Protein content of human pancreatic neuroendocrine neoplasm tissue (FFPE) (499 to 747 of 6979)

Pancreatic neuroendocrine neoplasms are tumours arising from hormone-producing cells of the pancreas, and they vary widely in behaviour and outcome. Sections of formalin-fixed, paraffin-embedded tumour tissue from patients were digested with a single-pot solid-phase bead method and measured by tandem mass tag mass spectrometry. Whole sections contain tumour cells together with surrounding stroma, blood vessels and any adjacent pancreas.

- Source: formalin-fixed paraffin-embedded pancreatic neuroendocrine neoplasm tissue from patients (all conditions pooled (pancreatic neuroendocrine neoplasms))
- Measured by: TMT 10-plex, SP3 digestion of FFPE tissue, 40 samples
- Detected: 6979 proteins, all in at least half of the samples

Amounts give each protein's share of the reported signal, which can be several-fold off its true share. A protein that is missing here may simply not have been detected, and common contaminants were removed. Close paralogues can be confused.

rank	gene name	name	share (%)
499	CLTB	Clathrin light chain B	0.043
500	RPS18	Small ribosomal subunit protein uS13	0.043
501	HADH	Hydroxyacyl-coenzyme A dehydrogenase, mitochondrial	0.043
502	OGN	Mimecan	0.042
503	RPL35A	Large ribosomal subunit protein eL33	0.042
504	CHD4	Chromodomain-helicase-DNA-binding protein 4	0.042
505	PML	Protein PML	0.042
506	MYO1B	Unconventional myosin-Ib	0.042
507	MAPK3	Mitogen-activated protein kinase 3	0.042
508	KARS1	Lysine--tRNA ligase	0.042
509	PRPF6	Pre-mRNA-processing factor 6	0.042
510	SEPTIN11	Septin-11	0.042
511	CRIP2	Cysteine-rich protein 2	0.042
512	HNRNPA3	Heterogeneous nuclear ribonucleoprotein A3	0.042
513	RPSA	Small ribosomal subunit protein uS2	0.041
514	UBR4	E3 ubiquitin-protein ligase UBR4	0.041
515	WFS1	Wolframin	0.041
516	CMAS	N-acylneuraminate cytidylyltransferase	0.041
517	MMUT	Methylmalonyl-CoA mutase, mitochondrial	0.041
518	CNN1	Calponin-1	0.041
519	ALDH2	Aldehyde dehydrogenase, mitochondrial	0.041
520	MYLK	Myosin light chain kinase, smooth muscle	0.041
521	H1-10	Histone H1.10	0.041
522	LRRC47	Leucine-rich repeat-containing protein 47	0.041
523	PAM	Peptidyl-glycine alpha-amidating monooxygenase	0.041
524	VPS13C	Intermembrane lipid transfer protein VPS13C	0.041
525	TUBB2A	Tubulin beta-2A chain	0.041
526	COPB1	Coatomer subunit beta	0.041
527	COX4I1	Cytochrome c oxidase subunit 4 isoform 1, mitochondrial	0.04
528	GRB2	Growth factor receptor-bound protein 2	0.04
529	DPP7	Dipeptidyl peptidase 2	0.04
530	COL4A1	Collagen alpha-1(IV) chain	0.04
531	ECHS1	Enoyl-CoA hydratase, mitochondrial	0.04
532	DCTN2	Dynactin subunit 2	0.04
533	MARCKS	Myristoylated alanine-rich C-kinase substrate	0.04
534	AEBP1	Adipocyte enhancer-binding protein 1	0.04
535	AHSG	Alpha-2-HS-glycoprotein	0.04
536	LAP3	Cytosol aminopeptidase	0.04
537	RARS1	Arginine--tRNA ligase, cytoplasmic	0.04
538	NUCB1	Nucleobindin-1	0.04
539	HPX	Hemopexin	0.04
540	STXBP1	Syntaxin-binding protein 1	0.04
541	CYFIP1	Cytoplasmic FMR1-interacting protein 1	0.04
542	DBNL	Drebrin-like protein	0.04
543	TCEAL5	Transcription elongation factor A protein-like 5	0.04
544	CHCHD3	MICOS complex subunit MIC19	0.04
545	PGM2	Phosphopentomutase	0.04
546	IARS1	Isoleucine--tRNA ligase, cytoplasmic	0.04
547	GPRIN1	G protein-regulated inducer of neurite outgrowth 1	0.04
548	APOA4	Apolipoprotein A-IV	0.04
549	ITIH2	Inter-alpha-trypsin inhibitor heavy chain H2	0.039
550	AFG3L2	Mitochondrial inner membrane m-AAA protease component AFG3L2	0.039
551	AKAP9	A-kinase anchor protein 9	0.039
552	GDI1	Rab GDP dissociation inhibitor alpha	0.039
553	ACTR3	Actin-related protein 3	0.039
554	SORBS2	Sorbin and SH3 domain-containing protein 2	0.039
555	OPA1	Dynamin-like GTPase OPA1, mitochondrial	0.039
556	ILK	Scaffold protein ILK	0.039
557	RAB1B	Ras-related protein Rab-1B	0.039
558	DPYSL3	Dihydropyrimidinase-related protein 3	0.039
559	ALDH6A1	Methylmalonate-semialdehyde/malonate-semialdehyde dehydrogenase [acylating], mitochondrial	0.039
560	DNAJB1	DnaJ homolog subfamily B member 1	0.039
561	PFKP	ATP-dependent 6-phosphofructokinase, platelet type	0.039
562	SUB1	Activated RNA polymerase II transcriptional coactivator p15	0.039
563	SET	Protein SET	0.039
564	NDUFS1	NADH-ubiquinone oxidoreductase 75 kDa subunit, mitochondrial	0.039
565	SRI	Sorcin	0.039
566	SELENBP1	Methanethiol oxidase	0.039
567	PGRMC1	Membrane-associated progesterone receptor component 1	0.039
568	HIP1R	Huntingtin-interacting protein 1-related protein	0.039
569	SUCLA2	Succinate--CoA ligase [ADP-forming] subunit beta, mitochondrial	0.039
570	PDHB	Pyruvate dehydrogenase E1 component subunit beta, mitochondrial	0.039
571	DDX46	Probable ATP-dependent RNA helicase DDX46	0.039
572	AMPD2	AMP deaminase 2	0.039
573	RPS13	Small ribosomal subunit protein uS15	0.039
574	LRRFIP1	Leucine-rich repeat flightless-interacting protein 1	0.038
575	ADH5	Alcohol dehydrogenase class-3	0.038
576	KPNB1	Importin subunit beta-1	0.038
577	SMARCC2	SWI/SNF complex subunit SMARCC2	0.038
578	SRSF2	Serine/arginine-rich splicing factor 2	0.038
579	ALDH5A1	Succinate-semialdehyde dehydrogenase, mitochondrial	0.038
580	LARP1	La-related protein 1	0.038
581	CAPZB	F-actin-capping protein subunit beta	0.038
582	HMGN4	High mobility group nucleosome-binding domain-containing protein 4	0.038
583	TUBB	Tubulin beta chain	0.038
584	QARS1	Glutamine--tRNA ligase	0.038
585	DDX19A	ATP-dependent RNA helicase DDX19A	0.038
586	TOMM70	Mitochondrial import receptor subunit TOM70	0.038
587	RPL30	Large ribosomal subunit protein eL30	0.038
588	SERPINA3	Alpha-1-antichymotrypsin	0.038
589	RPS20	Small ribosomal subunit protein uS10	0.038
590	PSMD11	26S proteasome non-ATPase regulatory subunit 11	0.038
591	PEPD	Xaa-Pro dipeptidase	0.038
592	IVD	Isovaleryl-CoA dehydrogenase, mitochondrial	0.038
593	RO60	RNA-binding protein RO60	0.038
594	NUCKS1	Nuclear ubiquitous casein and cyclin-dependent kinase substrate 1	0.038
595	PFKM	ATP-dependent 6-phosphofructokinase, muscle type	0.038
596	CRMP1	Dihydropyrimidinase-related protein 1	0.038
597	BCLAF1	Bcl-2-associated transcription factor 1	0.038
598	STOM	Stomatin	0.038
599	SEPTIN7	Septin-7	0.038
600	RAD50	DNA repair protein RAD50	0.037
601	PSMC1	26S proteasome regulatory subunit 4	0.037
602	TTR	Transthyretin	0.037
603	VWF	von Willebrand factor	0.037
604	VAPA	Vesicle-associated membrane protein-associated protein A	0.037
605	EIF3B	Eukaryotic translation initiation factor 3 subunit B	0.037
606	MOGS	Mannosyl-oligosaccharide glucosidase	0.037
607	YWHAB	14-3-3 protein beta/alpha	0.037
608	SERPINB1	Leukocyte elastase inhibitor	0.037
609	RPS24	Small ribosomal subunit protein eS24	0.037
610	IDH3A	Isocitrate dehydrogenase [NAD] subunit alpha, mitochondrial	0.037
611	AIFM1	Apoptosis-inducing factor 1, mitochondrial	0.037
612	SERBP1	SERPINE1 mRNA-binding protein 1	0.037
613	CGN	Cingulin	0.037
614	PLG	Plasminogen	0.037
615	MYEF2	Myelin expression factor 2	0.037
616	SRRM2	Serine/arginine repetitive matrix protein 2	0.037
617	COPG1	Coatomer subunit gamma-1	0.037
618	RALY	RNA-binding protein Raly	0.037
619	PSMC3	26S proteasome regulatory subunit 6A	0.037
620	ACAA2	3-ketoacyl-CoA thiolase, mitochondrial	0.037
621	PLIN3	Perilipin-3	0.036
622	PBXIP1	Pre-B-cell leukemia transcription factor-interacting protein 1	0.036
623	PNN	Pinin	0.036
624	HSPA4L	Heat shock 70 kDa protein 4L	0.036
625	NANS	N-acetylneuraminate-9-phosphate synthase	0.036
626	CSE1L	Exportin-2	0.036
627	CNDP2	Cytosolic non-specific dipeptidase	0.036
628	NARS1	Asparagine--tRNA ligase, cytoplasmic	0.036
629	VDAC2	Non-selective voltage-gated ion channel VDAC2	0.036
630	AK1	Adenylate kinase isoenzyme 1	0.036
631	STOML2	Stomatin-like protein 2, mitochondrial	0.036
632	FLII	Protein flightless-1 homolog	0.036
633	RPL18	Large ribosomal subunit protein eL18	0.036
634	YARS1	Tyrosine--tRNA ligase, cytoplasmic	0.036
635	DPP3	Dipeptidyl peptidase 3	0.036
636	CFB	Complement factor B	0.036
637	FBLN1	Fibulin-1	0.036
638	COL4A2	Collagen alpha-2(IV) chain	0.036
639	ACTR1A	Alpha-centractin	0.036
640	SDHA	Succinate dehydrogenase [ubiquinone] flavoprotein subunit, mitochondrial	0.036
641	RPL10A	Large ribosomal subunit protein uL1	0.036
642	TNKS1BP1	182 kDa tankyrase-1-binding protein	0.036
643	COX5A	Cytochrome c oxidase subunit 5A, mitochondrial	0.036
644	SHMT2	Serine hydroxymethyltransferase, mitochondrial	0.036
645	TRAP1	Heat shock protein 75 kDa, mitochondrial	0.036
646	AGL	Glycogen debranching enzyme	0.035
647	RPL14	Large ribosomal subunit protein eL14	0.035
648	PGD	6-phosphogluconate dehydrogenase, decarboxylating	0.035
649	ANXA11	Annexin A11	0.035
650	MYO6	Unconventional myosin-VI	0.035
651	SNX6	Sorting nexin-6	0.035
652	AKR1C3	Aldo-keto reductase family 1 member C3	0.035
653	YLPM1	YLP motif-containing protein 1	0.035
654	F13A1	Coagulation factor XIII A chain	0.035
655	DDX24	ATP-dependent RNA helicase DDX24	0.035
656	SEC31A	Protein transport protein Sec31A	0.035
657	NAP1L4	Nucleosome assembly protein 1-like 4	0.035
658	OXCT1	Succinyl-CoA:3-ketoacid coenzyme A transferase 1, mitochondrial	0.035
659	SEC16A	Protein transport protein Sec16A	0.035
660	OLA1	Obg-like ATPase 1	0.035
661	ATP5PO	ATP synthase peripheral stalk subunit OSCP, mitochondrial	0.035
662	LUC7L2	Putative RNA-binding protein Luc7-like 2	0.034
663	PPA1	Inorganic pyrophosphatase	0.034
664	TOP2B	DNA topoisomerase 2-beta	0.034
665	THBS1	Thrombospondin-1	0.034
666	HSD17B4	Peroxisomal multifunctional enzyme type 2	0.034
667	DYNC1I2	Cytoplasmic dynein 1 intermediate chain 2	0.034
668	NUDC	Nuclear migration protein nudC	0.034
669	CDC37	Hsp90 co-chaperone Cdc37	0.034
670	SRP72	Signal recognition particle subunit SRP72	0.034
671	SORBS1	Sorbin and SH3 domain-containing protein 1	0.034
672	RPLP2	Large ribosomal subunit protein P2	0.034
673	ISYNA1	Inositol-3-phosphate synthase 1	0.034
674	PCSK1	Neuroendocrine convertase 1	0.034
675	LIN7C	Protein lin-7 homolog C	0.034
676	INA	Alpha-internexin	0.034
677	EFTUD2	116 kDa U5 small nuclear ribonucleoprotein component	0.034
678	SCARB2	Lysosome membrane protein 2	0.033
679	CCAR1	Cell division cycle and apoptosis regulator protein 1	0.033
680	NAPA	Alpha-soluble NSF attachment protein	0.033
681	EIF5B	Eukaryotic translation initiation factor 5B	0.033
682	RAD23B	UV excision repair protein RAD23 homolog B	0.033
683	PSAP	Prosaposin	0.033
684	EIF4A3	Eukaryotic initiation factor 4A-III	0.033
685	RPS15A	Small ribosomal subunit protein uS8	0.033
686	RAB1A	Ras-related protein Rab-1A	0.033
687	SLTM	SAFB-like transcription modulator	0.033
688	AFDN	Afadin	0.033
689	PCNA	Proliferating cell nuclear antigen	0.033
690	PPM1G	Protein phosphatase 1G	0.033
691	ERP29	Endoplasmic reticulum resident protein 29	0.033
692	CBR1	Carbonyl reductase [NADPH] 1	0.032
693	PDAP1	28 kDa heat- and acid-stable phosphoprotein	0.032
694	RAB14	Ras-related protein Rab-14	0.032
695	CAMK2D	Calcium/calmodulin-dependent protein kinase type II subunit delta	0.032
696	LRPAP1	Alpha-2-macroglobulin receptor-associated protein	0.032
697	TOR1AIP1	Torsin-1A-interacting protein 1	0.032
698	DNAJC3	DnaJ homolog subfamily C member 3	0.032
699	CLIC1	Chloride intracellular channel protein 1	0.032
700	PPA2	Inorganic pyrophosphatase 2, mitochondrial	0.032
701	TMED10	Transmembrane emp24 domain-containing protein 10	0.032
702	DECR1	2,4-dienoyl-CoA reductase [(3E)-enoyl-CoA-producing], mitochondrial	0.032
703	ATP5IF1	ATPase inhibitor, mitochondrial	0.032
704	BASP1	Brain acid soluble protein 1	0.032
705	SYNE1	Nesprin-1	0.032
706	THYN1	Thymocyte nuclear protein 1	0.032
707	PTPN11	Tyrosine-protein phosphatase non-receptor type 11	0.032
708	RAB10	Ras-related protein Rab-10	0.032
709	CPD	Carboxypeptidase D	0.032
710	HDGFL3	Hepatoma-derived growth factor-related protein 3	0.032
711	VAPB	Vesicle-associated membrane protein-associated protein B/C	0.032
712	ANK2	Ankyrin-2	0.032
713	SYNE2	Nesprin-2	0.032
714	TKFC	Triokinase/FMN cyclase	0.032
715	SEC23B	Protein transport protein Sec23B	0.032
716	NOP56	Nucleolar protein 56	0.031
717	CSDE1	Cold shock domain-containing protein E1	0.031
718	HNRNPF	Heterogeneous nuclear ribonucleoprotein F	0.031
719	MAT2A	S-adenosylmethionine synthase isoform type-2	0.031
720	EIF5	Eukaryotic translation initiation factor 5	0.031
721	DYNLL1	Dynein light chain 1, cytoplasmic	0.031
722	EEF1D	Elongation factor 1-delta	0.031
723	APCS	Serum amyloid P-component	0.031
724	COL18A1	Collagen alpha-1(XVIII) chain	0.031
725	USP7	Ubiquitin carboxyl-terminal hydrolase 7	0.031
726	PPP5C	Serine/threonine-protein phosphatase 5	0.031
727	PSPC1	Paraspeckle component 1	0.031
728	CNOT1	CCR4-NOT transcription complex subunit 1	0.031
729	EEF1A2	Elongation factor 1-alpha 2	0.031
730	RAP1B	Ras-related protein Rap-1b	0.031
731	FUBP3	Far upstream element-binding protein 3	0.031
732	DKC1	H/ACA ribonucleoprotein complex subunit DKC1	0.031
733	ACSL1	Long-chain-fatty-acid--CoA ligase 1	0.031
734	ROCK2	Rho-associated protein kinase 2	0.031
735	ATP6V1E1	V-type proton ATPase subunit E 1	0.031
736	CDC42BPB	Serine/threonine-protein kinase MRCK beta	0.031
737	CLTA	Clathrin light chain A	0.031
738	FLOT2	Flotillin-2	0.031
739	PAPSS2	Bifunctional 3'-phosphoadenosine 5'-phosphosulfate synthase 2	0.031
740	SRSF7	Serine/arginine-rich splicing factor 7	0.031
741	HTATSF1	17S U2 SnRNP complex component HTATSF1	0.031
742	RPL26	Large ribosomal subunit protein uL24	0.031
743	FYCO1	FYVE and coiled-coil domain-containing protein 1	0.03
744	ATIC	Bifunctional purine biosynthesis protein ATIC	0.03
745	U2AF2	Splicing factor U2AF 65 kDa subunit	0.03
746	RAC1	Ras-related C3 botulinum toxin substrate 1	0.03
747	COPE	Coatomer subunit epsilon	0.03